**ZFAND6 (AN1-type zinc finger protein 6) in Homo sapiens**

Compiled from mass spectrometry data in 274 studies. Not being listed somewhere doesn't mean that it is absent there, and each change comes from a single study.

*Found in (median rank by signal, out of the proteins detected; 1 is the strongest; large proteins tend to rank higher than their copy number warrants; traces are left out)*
  cancer cell lines	no. 1500 of 7300 (1 study)
  hESC-derived organoids	no. 2400 of 7200 (1 study)
  double-positive cells	no. 2300 of 5800 (1 study)
  Ramos cells	no. 2000 of 4500 (3 studies, 1500 to 4000)
  ES-2 cells	no. 2100 of 4800 (1 study)
  Merkel cell carcinoma xenograft tumor (Homo sapiens with Mus musculus)	no. 3200 of 11000 (1 study)
  neurons	no. 2300 of 5800 (1 study)
  telencephalic organoids	no. 2400 of 5900 (1 study)
  hematopoietic stem cells	no. 1800 of 3500 (1 study)
  IGROV1 cells	no. 2200 of 5200 (1 study)
  melanoma cells	no. 2700 of 7400 (1 study)
  glioblastoma cells	no. 2700 of 7200 (1 study)
  Kasumi-1 cells	no. 2100 of 4300 (2 studies, 1900 to 2300)
  RCC4 cells	no. 2600 of 6300 (1 study)
  LPS141 cells	no. 2700 of 6600 (1 study)
  mammary epithelial and breast cancer cell lines	no. 2200 of 4300 (1 study)
  SK-N-BE(2) cells	no. 2900 of 7600 (1 study)
  MM.1S cells	no. 2900 of 6900 (4 studies, 2500 to 4900)
  induced pluripotent stem cells	no. 3000 of 7800 (9 studies, middle half 2900 to 3500)
  CaOV3 cells	no. 2500 of 5000 (1 study)
  BeWo b30 cells	no. 2200 of 4000 (1 study)
  SK-OV-3 cells	no. 2200 of 3900 (3 studies, 720 to 2400)
  cultured adipocytes	no. 2800 of 6000 (1 study)
  H9 embryonic stem cells	no. 2400 of 4600 (1 study)
  lymphoma cell lines	no. 3400 of 9100 (1 study)
  A2780 cells	no. 3100 of 7300 (3 studies, 2400 to 5500)
  microglia	no. 3100 of 7200 (1 study)
  colon cancer cells	no. 2900 of 6100 (1 study)
  trophectoderm-like cells	no. 3400 of 8600 (1 study)
  A431 cells	no. 3300 of 8000 (2 studies, 2600 to 4000)
  embryonic stem cells	no. 3400 of 8100 (4 studies, 2200 to 4800)
  KURAMOCHI cells	no. 2700 of 5100 (1 study)
  HEK293 Flp-In cells	no. 3600 of 8400 (1 study)
  22Rv1 cells	no. 3100 of 6100 (2 studies, 2100 to 4000)
  THP-1 macrophages	no. 3100 of 6300 (2 studies, 2500 to 3800)
  HL-60 cells	no. 2700 of 4600 (2 studies, 2200 to 3200)
  HEL92.1.7 cells	no. 3100 of 5800 (1 study)
  trophoblast stem cells	no. 2900 of 5200 (2 studies, 2800 to 3000)
  HT-29 cells	no. 3600 of 8000 (4 studies, 2100 to 5500)
  HAP1 cells	no. 3500 of 7100 (7 studies, 2000 to 4200)
  KM12SM cells	no. 3400 of 6700 (1 study)
  KBM-7 cells	no. 3700 of 7500 (1 study)
  K562 cells	no. 3700 of 7500 (9 studies, middle half 2400 to 4000)
  KM12C cells	no. 3500 of 6800 (1 study)
  Flp-In 293 cells	no. 3800 of 7700 (1 study)
  H441 cells	no. 3800 of 7700 (2 studies, 3700 to 3800)
  neural progenitor cells	no. 3500 of 6700 (2 studies, 2400 to 4600)
  bone marrow plasma cells	no. 2800 of 4400 (2 studies, 1700 to 4000)
  1321N1 cells	no. 4500 of 11000 (1 study)
  SK-MEL-147 cells	no. 3800 of 8000 (1 study)
  DU145 cells	no. 3400 of 6200 (2 studies, 3200 to 3600)
  THP-1 macrophages (Homo sapiens with Vaccinia virus)	no. 3700 of 7200 (1 study)
  BT-474 cells	no. 3900 of 8000 (2 studies, 3000 to 4800)
  U937 cells	no. 3300 of 5800 (5 studies, 2500 to 4400)
  KG-1 cells	no. 3400 of 6000 (1 study)
  KMS-34 cells	no. 3000 of 4700 (1 study)
  MDA-MB-231 cells	no. 3600 of 6700 (6 studies, 2700 to 4800)
  NCI-H1975 cells	no. 4000 of 7900 (1 study)
  UT-7 cells	no. 3400 of 5900 (1 study)
  HCT116 cells	no. 4200 of 8500 (6 studies, 3000 to 5300)
  A549 cells	no. 3900 of 7400 (16 studies, middle half 3500 to 4300)
  HEK293T cells	no. 3700 of 6700 (14 studies, middle half 2200 to 4000)
  Panc-1 cells	no. 3900 of 7200 (4 studies, 3100 to 4600)
  MOLM-13 cells	no. 3700 of 6600 (2 studies, 1900 to 5500)
  MCF-7 cells	no. 4000 of 7800 (7 studies, 2300 to 5100)
  SK-MEL-2 cells	no. 3700 of 6600 (1 study)
  tumor	no. 3600 of 6200 (1 study)
  SW480 cells	no. 4100 of 7900 (1 study)
  BLM cells	no. 4000 of 7700 (1 study)
  MCF7 and T47D cells	no. 4000 of 7400 (1 study)
  MD55A3 cells	no. 4000 of 7700 (1 study)
  MDA-MB-468 cells	no. 4800 of 11000 (1 study)
  HMy2.C1R cells	no. 4100 of 7700 (1 study)
  U2OS cells	no. 4000 of 7600 (5 studies, 2800 to 5800)
  colorectal tumor	no. 4700 of 10000 (1 study)
  293T cells (Homo sapiens with Severe acute respiratory syndrome coronavirus 2)	no. 4100 of 7600 (1 study)
  HepG2 cells	no. 4200 of 8200 (3 studies, 3700 to 5500)
  OVCAR-8 cells	no. 3800 of 6600 (1 study)
  NT2 cells	no. 3700 of 6100 (2 studies, 1200 to 6200)
  293T cells	no. 4100 of 7600 (1 study)
  iPSC-derived neurons	no. 3500 of 5600 (2 studies, 2900 to 4200)
  SW1990 cells	no. 4000 of 7000 (1 study)
  mesangial cells	no. 3900 of 6800 (1 study)
  Jurkat cells	no. 4100 of 7500 (7 studies, 1900 to 5600)
  MV4-11 cells	no. 4400 of 8400 (2 studies, 2700 to 6000)
  iPSC-derived microglia	no. 3900 of 6700 (2 studies, 3500 to 4300)
  OCI-AML2 cells	no. 3500 of 5200 (2 studies, 2700 to 4200)
  cultured breast cell line	no. 4000 of 6900 (1 study)
  THP-1 cells	no. 3800 of 6100 (4 studies, 3600 to 3800)
  NCI-H929 cells	no. 4500 of 8500 (1 study)
  PL-21 cells	no. 3700 of 5700 (1 study)
  KG-1a cells	no. 3800 of 6000 (1 study)
  H460 cells	no. 4000 of 6500 (1 study)
  HEL cells	no. 3700 of 5500 (1 study)
  HaCaT cells (Homo sapiens with Human alphaherpesvirus 1)	no. 3800 of 5800 (1 study)
  A549-ACE2 cells (Homo sapiens with Severe acute respiratory syndrome-related coronavirus)	no. 3800 of 5700 (1 study)
  A375 cells	no. 4500 of 8000 (4 studies, 830 to 4900)
  MIA PaCa-2 cells	no. 3900 of 6100 (1 study)
  DAOY cells	no. 4200 of 7000 (1 study)
  iPSC-derived cardiomyocytes	no. 5200 of 11000 (1 study)
  Mono-Mac-6 cells	no. 3900 of 6000 (1 study)
  PC-3 cells	no. 4400 of 7600 (3 studies, 3300 to 5800)
  luminal progenitor cells	no. 3900 of 5800 (1 study)
  foreskin fibroblasts	no. 4800 of 9000 (1 study)
  Panc 10.05 cells	no. 3700 of 5500 (1 study)
  NB1 cells	no. 4600 of 8300 (2 studies, 4000 to 5300)
  mobilized peripheral blood CD34+ cells	no. 4600 of 8300 (1 study)
  SW620 cells	no. 4500 of 7900 (1 study)
  BJ-5ta cells	no. 4100 of 6400 (1 study)
  HEK293 cells	no. 4500 of 7500 (21 studies, middle half 3200 to 5200)
  mesenchymal stem cells	no. 4500 of 7500 (1 study)
  NCI-H2030 cells	no. 4100 of 6200 (1 study)
  ovarian clear cell carcinoma cells	no. 4100 of 6100 (1 study)
  leukemic stem/progenitor cells	no. 4600 of 7800 (1 study)
  embryoid bodies	no. 4400 of 7200 (1 study)
  A549-ACE2 cells	no. 3900 of 5700 (1 study)
  colon goblet cells	no. 4300 of 6800 (1 study)
  liver	no. 4300 of 6700 (2 studies, 3400 to 5200)
  RKO cells	no. 4500 of 7300 (3 studies, 4400 to 5000)
  Ishikawa cells	no. 4300 of 6800 (1 study)
  NALM-6 cells	no. 4800 of 8100 (1 study)
  ME-1 cells	no. 4000 of 5800 (1 study)
  AsPC-1 cells	no. 4300 of 6700 (1 study)
  BE(2)-C cells	no. 4600 of 7400 (1 study)
  Huh7 cells	no. 4600 of 7600 (5 studies, 2800 to 4900)
  TIG-3 cells	no. 4400 of 6700 (1 study)
  renal proximal tubular epithelial cells (Homo sapiens with BK polyomavirus)	no. 4600 of 7500 (1 study)
  T-REx-293 cells	no. 5100 of 8900 (1 study)
  HT-1080 cells	no. 5000 of 8900 (1 study)
  head and neck squamous cell carcinoma tumor	no. 5100 of 9200 (1 study)
  LNCaP cells	no. 4700 of 7800 (2 studies, 4100 to 5400)
  A549 cells (Homo sapiens with Simian adenovirus Y25 with Severe acute respiratory syndrome coronavirus 2)	no. 4300 of 6400 (1 study)
  HaCaT cells	no. 4900 of 8400 (3 studies, 3400 to 5600)
  Huh7 cells (Homo sapiens with Severe acute respiratory syndrome coronavirus 2)	no. 4700 of 7600 (1 study)
  JHOC-5 cells	no. 4500 of 6900 (2 studies, 3200 to 5800)
  cholangiocytes	no. 4700 of 7500 (1 study)
  renal proximal tubular epithelial cells	no. 4700 of 7500 (1 study)
  1BR3-hTERT cells	no. 4700 of 7400 (1 study)
  colon organoids	no. 4700 of 7500 (1 study)
  WM239A cells	no. 4600 of 7100 (1 study)
  SUM159PT cells	no. 4700 of 7200 (1 study)
  SKOV3-IP1 cells	no. 4400 of 6300 (1 study)
  Calu-3 cells (Homo sapiens with Severe acute respiratory syndrome coronavirus 2)	no. 4800 of 7500 (2 studies)
  DLD-1 cells	no. 5300 of 9300 (2 studies, 4800 to 5900)
  prostate cancer cells	no. 5500 of 9600 (1 study)
  RC-K8 cells	no. 4900 of 7800 (1 study)
  OPM-2 cells	no. 5100 of 8100 (1 study)
  EA.hy926 cells	no. 5100 of 7900 (2 studies, 4200 to 5900)
  A-498 cells	no. 4900 of 7400 (1 study)
  iPSC-derived neuronal cells	no. 5000 of 7600 (1 study)
  VCaP cells	no. 4800 of 7100 (1 study)
  HFFF-TERT fibroblasts (Homo sapiens with human cytomegalovirus)	no. 4900 of 7300 (1 study)
  brain endothelial cells	no. 5300 of 8500 (1 study)
  BT-20 cells	no. 5200 of 8100 (1 study)
  SH-SY5Y cells	no. 5500 of 8900 (6 studies, 3700 to 6500)
  SNU-C5 cells	no. 5200 of 8000 (1 study)
  SNU-C5 cells (Homo sapiens with Escherichia coli)	no. 5700 of 9100 (1 study)
  aortic endothelial cells	no. 5600 of 8600 (1 study)
  kidney endothelial cells	no. 5600 of 8500 (1 study)
  lung endothelial cells	no. 5600 of 8500 (1 study)
  ovarian tumor	no. 5800 of 8900 (1 study)
  liver endothelial cells	no. 5700 of 8400 (1 study)
  pancreatic tumor	no. 5600 of 8200 (2 studies, 5300 to 6000)
  SK-MEL-28 cells	no. 6500 of 11000 (1 study)
  JJN-3 cells	no. 5700 of 8400 (1 study)
  cardiac endothelial cells	no. 5700 of 8400 (1 study)
  endothelial colony forming cells	no. 5700 of 8300 (1 study)
  blood outgrowth endothelial cells	no. 5800 of 8300 (1 study)
  LS180 cells	no. 6800 of 11000 (1 study)

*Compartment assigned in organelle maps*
  cytosol, including cytoskeleton	HCC827 cells, NCI-H322 cells, U251 cells
  cytosol	U2OS cells, NCI-H2009 cells, A549 cells

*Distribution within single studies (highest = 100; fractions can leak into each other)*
  haematopoietic and lymphoid cancer cell lines 100, autonomic ganglia cancer cell lines 79, prostate cancer cell lines 79, skin cancer cell lines 65, down to biliary tract cancer cell lines 38
  SUM149PT cells 100, MCF7 cells 83, HCC1143 cells 78, CAL-51 cells 77, down to MDA-MB-157 cells 44
  HCC1937 cells 100, MDA-MB-468 cells 81, HCC1599 cells 68, SUM185PE cells 67, down to MDA-MB-453 cells 30
  induced pluripotent stem cells 100, embryoid bodies 63, foreskin fibroblasts 49
  HT-29 cells 100, induced pluripotent stem cells 69, RKO cells 32
  embryonic stem cells 100, embryoid bodies 68, foreskin fibroblasts 45
  SK-MEL-1 cells 100, SH-4 cells 62, G-361 cells 59, SK-MEL-3 cells 46, down to A375 cells 33
  HPB-ALL cells 100, NALL-1 cells 74, MOLT-17 cells 72, MOLT-16 cells 70, down to RCH-ACV cells 40
  PLC/PRF/5 cells 100, Huh7 cells 84, Hep3B cells 67, HuH-1 cells 63, down to SNU-387 cells 12
  A431 cells 100, LPS141 cells 55, SK-MEL-2 cells 49, NCI-H2030 cells 49, down to K562 cells 24
  PLC/PRF/5 cells 100, Huh7 cells 84, Hep3B cells 67, HuH-1 cells 64, down to SNU-387 cells 11
  SK-OV-3 cells 100, ES-2 cells 95, A2780 cells 64, IGROV1 cells 64, down to JHOC-5 cells 48

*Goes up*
  bleomycin (60 ug/mL, 72 h) vs DMSO control — human A549 lung adenocarcinoma cells — 3.5-fold (n=5)
  3D culture vs 2D adherent culture, control shGFP cells — human A673 Ewing sarcoma cells — 1.3-fold (n=3)
  EBV infection (2 days) vs uninfected — primary B cells isolated from human peripheral blood and cultured — 1.5-fold (n=3)
  rosiglitazone vs solvent control — adipocytes differentiated in culture from stromal vascular fraction cells of human subcutaneous adipose tissue — 3-fold (n=7)
  orthochromatic stage vs polychromatophilic stage — FACS-sorted erythroid cells from in vitro differentiation of human CD34+ hematopoietic stem and progenitor cells — 2-fold (n=4)
  5 µM FRB56 vs untreated — patient-derived GNS166 glioma stem cells cultured as adherent neural stem cell cultures — 1.8-fold (n=4)
  OX40L overexpression vs wild type — human HEK293T cells — quantified only in OX40L cells (n=4)
  chronic heat stress 39 °C for 1 day vs 37 °C, wild type — human HEK293T cells — 1.5-fold (n=3)
  chronic heat stress 39 °C for 4 days vs 37 °C, wild type — human HEK293T cells — 1.8-fold (n=3)
  MG132 (from 2 h after infection) vs no MG132, in vaccinia virus infection at 12 h — human HFFF-TERT fibroblasts — 2.5-fold (n=3)
  elesclomol with CuCl2 vs vehicle (DMSO) — human HT-1080 fibrosarcoma cells — 1.6-fold (n=3)
  iPSC 201B7 vs parental dermal fibroblasts — human induced pluripotent stem cells 201B7 vs human dermal fibroblasts HDF1388 in culture — 5.6-fold (n=3)
  differentiation day 3 (72 h) vs proliferating myoblasts (day -1) — immortalized human KM155C25 skeletal muscle satellite cells — 1.4-fold (n=3)
  differentiation day 4 (96 h) vs proliferating myoblasts (day -1) — immortalized human KM155C25 skeletal muscle satellite cells — 1.4-fold (n=3)
  10 nM R1881 vs ethanol vehicle — human LNCaP cells grown in charcoal-stripped serum medium — 1.6-fold (n=3)
  FGF2 (24 h) vs control — human MCF-7 breast cancer cells — 1.8-fold (n=3)
  FGF4 (24 h) vs control — human MCF-7 breast cancer cells — 1.8-fold (n=3)
  signet ring carcinoma cells vs non-cancerous epithelial cells — laser-microdissected cells from formalin-fixed prostate tissue of a patient with signet ring cell carcinoma — 2.6-fold (n=3)
  12 h after enzymatic dissociation vs undissociated monolayer — human induced pluripotent stem cell-derived retinal pigment epithelium monolayers — 1.6-fold (n=3)
  48 h after enzymatic dissociation vs undissociated monolayer — human induced pluripotent stem cell-derived retinal pigment epithelium monolayers — 2-fold (n=3)
  10-fold excess cysteine vs complete medium (24 h) — human SKBR3 cells — 1.9-fold (n=3)
  prostratin vs untreated — human U1 promonocytic cells latently infected with HIV-1 — 1.5-fold (n=3)
  1 nM R1881 for 28 h vs DMSO — human VCaP prostate cancer cells after 2 days in hormone-deprived medium — 1.7-fold (n=3)

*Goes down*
  A. baumannii outer membrane vesicles (100 μg/ml, 3 h) vs PBS — human A549 lung epithelial cells — 2.1-fold (n=5)
  influenza A virus infection (18 h) vs mock — human A549 cells — 1.8-fold (n=3)
  SARS-CoV-2 infection (24 h) vs mock — human A549-ACE2 cells — 1.6-fold (n=4)
  tubercidin vs DMSO, SARS-CoV infected — human A549-ACE2 cells — 1.8-fold (n=4)
  tubercidin vs DMSO, SARS-CoV-2 infected — human A549-ACE2 cells — 1.7-fold (n=4)
  alpha variant SARS-CoV-2 (3 days) vs not infected — human Calu-3 lung adenocarcinoma cells — 1.3-fold (n=3)
  cortical organoids (IDMA medium) vs undifferentiated iPSCs — 10-week cortical organoids differentiated from human induced pluripotent stem cells vs human induced pluripotent stem cells (UCLiOO017-A-1 line) — quantified only in iPSC (n=3)
  Torin plus CK2 inhibitor vs Torin alone — cultured human cells (FamB set) — 1.5-fold (n=4)
  Torin plus ATR inhibitor vs Torin alone — cultured human cells (FamB set) — 1.4-fold (n=4)
  cysteine vs untreated — human cultured cells — 1.7-fold (n=3)
  GC7 vs untreated — human DU145 prostate cancer cells — 1.5-fold (n=3)
  embryoid bodies vs iPSCs — embryoid bodies differentiated from human hi12 iPSCs vs human hi12 induced pluripotent stem cells — 1.6-fold (n=3)
  embryoid body differentiation vs undifferentiated stem cells — embryoid bodies differentiated from human H9 embryonic stem cells vs human H9 embryonic stem cells — 1.6-fold (n=3)
  embryoid body differentiation vs undifferentiated stem cells — embryoid bodies differentiated from human HS980 embryonic stem cells vs human HS980 embryonic stem cells — 1.5-fold (n=3)
  gefitinib-resistant HCC827/GR vs parental HCC827 — human HCC827 lung adenocarcinoma cells — 2-fold (n=3)
  doxycycline induction of GFP-TDP-43 wild type vs uninduced — human HEK-293 cells with a doxycycline-inducible GFP-TDP-43 wild type transgene — 1.8-fold (n=4)
  BI03058451 (1 µM, 24 h) vs DMSO — human HEK293 cells — 3.7-fold (n=3)
  cycloheximide (100 µg/ml, 24 h) vs DMSO — human HEK293 cells — 3.7-fold (n=3)
  CC-885 (1 µM, 24 h) vs DMSO — human HEK293 cells — 3.1-fold (n=3)
  hypoxia (1% O2, 1 week) vs normoxia (21% O2) — human HEK293 wild-type cells — 3.7-fold (n=3)
  cPDS vs untreated — human HEK293T cells — 1.6-fold (n=5)
  TIMMDC1 knockout vs wild type — human HEK293T cells — 1.7-fold (n=3)
  venetoclax-azacitidine resistant subline vs parental — human HL-60 acute myeloid leukemia cells — 1.6-fold (n=4)
  narciclasine (24 h) vs DMSO — human HMC3 microglial cells — quantified only in DMSO control (n=3)
  Torin2 (24 h) vs DMSO — human HMC3 microglial cells — 2.9-fold (n=3)
  10 mM FAC with copper vs untreated — human Huh7 hepatoma cells — 1.6-fold (n=4)
  Inflachromene (5 days) vs untreated — proliferative early-passage human IMR90 lung fibroblasts — 1.7-fold (n=3)
  induced hepatocytes vs iPSCs, both control — induced hepatocytes differentiated from human iPSCs in culture vs human induced pluripotent stem cells — 2.3-fold (n=5)
  Ngn2-induced neurons (18 days) vs hiPSCs — human hiPSC-derived Ngn2-induced neurons vs human hiPSCs — 4.5-fold (n=2)
  day 7 of neuronal induction vs undifferentiated iPSCs — human iPSC-derived cells carrying doxycycline-inducible NGN2, cultured feeder-free — 6.9-fold (n=3)
  day 14 of neuronal induction vs undifferentiated iPSCs — human iPSC-derived cells carrying doxycycline-inducible NGN2, cultured feeder-free — 13-fold (n=3)
  day 17 of differentiation vs day 0 — human induced pluripotent stem cells differentiated into keratinocytes in culture — 1.7-fold (n=5)
  day 3 vs day 0 of doxycycline-induced NGN3 differentiation — human NGN3-inducible iPSC-derived neurons (NGN3m line) differentiated in culture — 1.9-fold (n=3)
  day 5 vs day 0 of doxycycline-induced NGN3 differentiation — human NGN3-inducible iPSC-derived neurons (NGN3m line) differentiated in culture — quantified only in Day 0 (n=3)
  chronic BRAF-inhibitor resistant vs parental, both DMSO-treated — human K029A melanoma cells — 1.7-fold (n=3)
  imatinib-resistant ImR vs parental K562, both drug-free — human K562 chronic myeloid leukemia cells and their imatinib-resistant derivative ImR — 2.3-fold (n=4)
  100 nM CG-428 (2 h) vs DMSO — human KM-12 colorectal cancer cells — 2-fold (n=3)
  compound T (48 h) vs DMSO — human LNCaP cells — 4.7-fold (n=3)
  A-83-01 vs no inhibitor, both with TGFb — human LX2 hepatic stellate cells — 1.6-fold (n=3)
  tamoxifen-resistant (TAMR) vs parental, both serum-starved and unstimulated — human MCF7 breast cancer cells — 2.1-fold (n=3)
  palbociclib (7 days) vs DMSO, serum-free medium for the last 24 h — human MDA-MB-231 breast cancer cells — 1.4-fold (n=3)
  Plasmax vs DMEM culture medium — human MDA-MB-231BR breast cancer cells — 3.8-fold (n=3)
  dexamethasone plus spironolactone 10 µM vs solvent control — human MM1.S multiple myeloma cells — 1.6-fold (n=4)
  E14 (1 µM, 18 h) vs DMSO — human MM.1S multiple myeloma cells — 1.9-fold (n=4)
  100 nM crenolanib vs DMSO control — human MOLM-14 acute myeloid leukemia cells — 1.6-fold (n=3)
  crenolanib plus HPI-1 combination vs DMSO control — human MOLM-14 acute myeloid leukemia cells — 1.6-fold (n=3)
  IFN-γ (24 h) vs no IFN-γ, both with PTP4A1 siRNA — human NCI-H1944 lung adenocarcinoma cells — 1.3-fold (n=3)
  compound T (48 h) vs DMSO — human NCI-H660 cells — 2.4-fold (n=3)
  day 120 vs day 40 in hSYN1::dTomato+ neurons — hSYN1::dTomato-positive cells FACS-sorted from telencephalic organoids grown from human H9 dual reporter stem cells — 1.3-fold (n=3)
  PRLX-93936 (500 nM, 10 h) vs DMSO — human PANC-1 pancreatic cancer cells — 1.6-fold (n=3)
  5 uM brequinar (24 h) vs DMSO — human PaTu-8988T pancreatic cancer cells — 1.6-fold (n=3)
  PC3 prostate cancer cells vs benign RWPE-1 cells, both in MEM — human PC3 prostate cancer cells vs human RWPE-1 benign prostate epithelial cells — 1.7-fold (n=3)
  diclofenac (6 h) vs untreated — primary human hepatocytes in culture — 2.6-fold (n=3)
  day 3 vs day 0 of neuronal induction, 2D culture — human ReNcell neural stem cells differentiated into neurons — 1.7-fold (n=2)
  day 8 vs day 0 of neuronal induction, 2D culture — human ReNcell neural stem cells differentiated into neurons — 2.3-fold (n=2)
  day 18 vs day 0 of neuronal induction, 2D culture — human ReNcell neural stem cells differentiated into neurons — 1.9-fold (n=2)
  day 3 vs day 0 of neuronal induction, 3D culture — human ReNcell neural stem cells differentiated into neurons — 2.6-fold (n=2)
  day 8 vs day 0 of neuronal induction, 3D culture — human ReNcell neural stem cells differentiated into neurons — 1.8-fold (n=2)
  KSFM vs MEM culture medium in RWPE-1 cells — human RWPE-1 benign prostate epithelial cells — 2.3-fold (n=3)
  10 µM TBBPA vs DMSO (8 days) — in vitro differentiated human SGBS adipocytes — 1.8-fold (n=4)
  10 µM TCBPA vs DMSO (8 days) — in vitro differentiated human SGBS adipocytes — 1.7-fold (n=4)
  SW620 vs SW480 cells — human SW620 colorectal adenocarcinoma cells vs human SW480 colorectal adenocarcinoma cells — 1.4-fold (n=3)
  day 90 vs day 60 — intact dorsal forebrain-enriched telencephalic organoids grown from human H9 embryonic stem cells — 1.4-fold (n=3)
  MVA infection (4 h) vs mock-infected (4 h) — PMA-differentiated human THP-1 macrophages — 1.6-fold (n=2)
  MVA infection (12 h) vs mock-infected (12 h) — PMA-differentiated human THP-1 macrophages — 5.2-fold (n=2)
  MVA infection with cytosine arabinoside (12 h) vs mock-infected (12 h) — PMA-differentiated human THP-1 macrophages — 4.1-fold (n=2)
  heat-inactivated MVA (12 h) vs mock-infected (12 h) — PMA-differentiated human THP-1 macrophages — 1.7-fold (n=2)
  2% DMSO vs N2B27 medium without DMSO — human naive pluripotent stem cells differentiated in 2D culture toward trophectoderm — 1.5-fold
  DON vs untreated — human U1 promonocytic cells latently infected with HIV-1 — 1.5-fold (n=3)
  temozolomide for 3 days vs untreated — human U251 glioblastoma cells under continuous temozolomide treatment — 1.8-fold (n=5)
  temozolomide for 6 days vs untreated — human U251 glioblastoma cells under continuous temozolomide treatment — 2-fold (n=5)
  DON vs untreated — human U937 promonocytic cells — 3.4-fold (n=3)
  DON plus prostratin vs untreated — human U937 promonocytic cells — 3.1-fold (n=3)

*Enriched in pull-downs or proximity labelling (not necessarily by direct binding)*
  RPN11-tag pull-down vs untagged wild-type control, both crosslinked — streptavidin pull-downs from human HCT116 cells — quantified only in RPN11 bait (n=2)
  TurboID::SQSTM1 pull-down vs TurboID alone — streptavidin pull-downs of biotinylated proteins from human HEK-293T cells transduced with lentiviral constructs — 8.4-fold (n=4)

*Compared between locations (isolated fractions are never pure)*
  nucleus vs cytosol, resting cells — Homo sapiens CD4+ T cells — 4.2-fold lower (n=3)
  membrane/organelle fraction vs cytosol, resting cells — Homo sapiens CD4+ T cells — 2.4-fold lower (n=3)
  fibroblasts vs iPSCs — Homo sapiens — 2-fold lower (n=3)
  foreskin fibroblasts vs H9 embryonic stem cells — Homo sapiens — 1.7-fold lower (n=3)
  foreskin fibroblasts vs HS980 embryonic stem cells — Homo sapiens — 2.2-fold lower (n=3)
  nuclear fraction vs cytoplasmic fraction — Homo sapiens HEK293F cells — quantified only in cytoplasm input (n=4)
  HT-29 cells vs iPSCs — Homo sapiens — 1.5-fold higher (n=3)
  hiPS cells vs HEK293 cells, both carrying inducible KRAB-dCas9 — Homo sapiens — 11-fold higher (n=3)
  KURAMOCHI vs OVSAHO cells — Homo sapiens — quantified only in KURAMOCHI (n=6)
  hSYN1::dTomato+ neurons vs SOX2::EGFP+ progenitors at day 120 — Homo sapiens — 1.4-fold lower (n=3)
  PC3 vs 22RV1 cells, both vehicle controls in full medium — Homo sapiens — 2.1-fold lower (n=2)
  RKO cells vs iPSCs — Homo sapiens — 2.2-fold lower (n=3)

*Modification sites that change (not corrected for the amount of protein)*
  K204 ubiquitination (GlyGly-Lys) (Q6FIF0): SARS-CoV-2 infection (24 h) vs mock — human A549-ACE2 cells — 2-fold lower (n=4)
  K204 acetylation (Q6FIF0): KANSL2 knockout vs wild type — human JJN3 multiple myeloma cells — 1.5-fold lower (n=4)
  S136 phosphorylation (Q6FIF0): brigatinib (2.5 µM, 24 h) vs untreated — human OVCAR-8 ovarian cancer cells — 1.3-fold higher (n=3)